== yhcQ, Spore coat protein F-like protein YhcQ in Bacillus subtilis ==

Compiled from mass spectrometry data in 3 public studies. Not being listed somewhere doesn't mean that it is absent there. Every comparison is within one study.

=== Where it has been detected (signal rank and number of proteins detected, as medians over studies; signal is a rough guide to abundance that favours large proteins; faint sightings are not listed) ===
• spores and germinating cells; rank 13 of 1500 (1 study)
• spores; rank 71 of 1300 (1 study)

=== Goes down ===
• ymcA deletion vs wild type, late exponential phase [Bacillus subtilis 168 cells grown in LB]: quantified only in WT late exp. (n=4)